## Mus musculus Gucy1a2, Guanylate cyclase soluble subunit alpha-2

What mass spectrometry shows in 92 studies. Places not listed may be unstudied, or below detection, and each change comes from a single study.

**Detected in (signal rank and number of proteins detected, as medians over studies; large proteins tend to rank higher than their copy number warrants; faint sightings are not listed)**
mesangial cells — rank 610 of 3500 (1 study)
cultured hippocampal neurons — rank 810 of 4400 (1 study)
prefrontal cortex — rank 1100 of 5600 (4 studies, 710 to 1600)
glomeruli — rank 1500 of 9700 (1 study)
thalamus — rank 1400 of 8800 (1 study)
cerebral cortex — rank 1600 of 6300 (7 studies, 910 to 2500)
olfactory bulb — rank 1500 of 5200 (2 studies, 560 to 2400)
kidney glomerulus — rank 2100 of 8800 (1 study)
brain — rank 1800 of 5800 (25 studies, middle half 1500 to 2200)
nucleus accumbens — rank 1800 of 5400 (1 study)
hippocampus — rank 1900 of 5600 (18 studies, middle half 1600 to 2200)
adipose tissue — rank 2000 of 6500 (1 study)
mixed forebrain culture — rank 1800 of 3300 (1 study)
forebrain — rank 2700 of 7600 (1 study)
heart left ventricle — rank 2200 of 5100 (1 study)
striatum — rank 2200 of 5100 (5 studies, 1300 to 2700)
medial prefrontal cortex — rank 1500 of 2400 (1 study)
cortical neurons — rank 2500 of 5900 (2 studies, 2300 to 2600)
cortex — rank 2400 of 5400 (2 studies, 1500 to 3400)
hypothalamus — rank 2600 of 6200 (4 studies, 1400 to 3700)
midbrain — rank 2500 of 5100 (1 study)
kidney — rank 3200 of 7900 (3 studies, 2400 to 4600)
cerebellum — rank 3100 of 6300 (4 studies, 1700 to 4300)
lung — rank 3200 of 6600 (8 studies, middle half 2300 to 3600)
glomerulus — rank 3000 of 5300 (2 studies, 2800 to 3100)
primary neurons — rank 3900 of 9200 (1 study)
brain endothelial cells — rank 3400 of 6400 (2 studies, 3300 to 3500)
dentate gyrus — rank 3000 of 4700 (1 study)
cardiomyocytes — rank 3400 of 5500 (1 study)
liver — rank 4200 of 8400 (4 studies, 2700 to 5900)
hippocampal neurons — rank 3900 of 7300 (2 studies, 3400 to 4400)
spleen — rank 4300 of 8300 (3 studies, 3800 to 4500)
thoracic aorta — rank 4800 of 7900 (1 study)

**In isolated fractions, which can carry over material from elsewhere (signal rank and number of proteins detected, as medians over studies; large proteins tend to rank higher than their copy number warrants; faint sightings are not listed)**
cerebral cortex, synaptoneurosomes — rank 1100 of 8600 (1 study)
brain, synaptoneurosomes — rank 1000 of 4300 (1 study)
cerebral cortex, synaptosomes — rank 1400 of 8100 (1 study)
cerebral cortex, cytosol — rank 1600 of 8200 (1 study)
hippocampus, synaptosomes — rank 1700 of 8100 (1 study)
hippocampus, cytosol — rank 1900 of 7800 (1 study)
lung, nuclear extract — rank 1900 of 7400 (1 study)

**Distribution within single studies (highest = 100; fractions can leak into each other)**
mesangial cells 100
brain 100, kidney 41, liver 32
cerebral cortex 100, hippocampus 80, cerebellum 40
brain 100, kidney 34, liver 31
brain 100, spleen 42, lung 35, kidney 26, down to subcutaneous white adipose tissue 17

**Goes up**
4 weeks vs 1 week of age — brain of C57BL/6J mice — 1.9x (n=9)
4 weeks vs 1 week of age — spleen of C57BL/6J mice — 1.7x (n=10)

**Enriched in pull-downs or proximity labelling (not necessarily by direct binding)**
PSD95 turboID vs cytosolic turboID — streptavidin pull-downs of biotinylated proteins from mouse cortical neurons — 4.2x (n=2)
PSD95 turboID vs no turboID — streptavidin pull-downs of biotinylated proteins from mouse cortical neurons — 5.7x (n=2)
PSD-targeted TurboID vs no TurboID — streptavidin pull-downs from somatosensory cortex of Tlx3-Cre mice (layer 5 IT neurons) — 16x (n=2)
PSD-targeted TurboID vs cytoplasmic TurboID — streptavidin pull-downs from somatosensory cortex of Tlx3-Cre mice (layer 5 IT neurons) — 6.9x (n=3)
PSD-targeted TurboID vs no TurboID — streptavidin pull-downs from somatosensory cortex of Sim1-Cre mice (layer 5 PT neurons) — 14x (n=2)
PSD-targeted TurboID vs cytoplasmic TurboID — streptavidin pull-downs from somatosensory cortex of Sim1-Cre mice (layer 5 PT neurons) — 5.4x (n=3)

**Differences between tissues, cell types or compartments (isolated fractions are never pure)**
isolated brain endothelial cells vs full brain tissue — Mus musculus — 2.1x lower (n=4)
cerebellum vs frontal cortex — Mus musculus — 2x lower (n=8)
kidney vs brain — Mus musculus — 2.5x lower (n=2)
kidney vs brain — Mus musculus — 2.9x lower (n=2)
kidney vs liver, ZT10 — Mus musculus nuclear extract — 2.3x higher (n=3)
liver vs brain — Mus musculus — 3.1x lower (n=2)
liver vs brain — Mus musculus — 3.2x lower (n=2)
lung vs liver, ZT7 — Mus musculus nuclear extract — 7.1x higher (n=3)
lung vs liver, ZT10 — Mus musculus nuclear extract — 10x higher (n=3)
mesangial cells vs endothelial cells — Mus musculus — quantified only in mesangial (n=5)